== HSPA5 – Heat shock protein family A (Hsp70) member 5 in Chlorocebus sabaeus ==

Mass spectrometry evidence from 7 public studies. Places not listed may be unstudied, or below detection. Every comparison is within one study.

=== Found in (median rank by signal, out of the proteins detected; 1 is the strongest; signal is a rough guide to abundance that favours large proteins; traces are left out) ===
- Vero E6 cells  no. 16 of 5100 (2 studies, 11 to 20)
- Vero E6 cells (Chlorocebus sabaeus with Severe acute respiratory syndrome coronavirus 2)  no. 16 of 2900 (6 studies, 11 to 28)
- COS-7 cells  no. 39 of 7900 (1 study)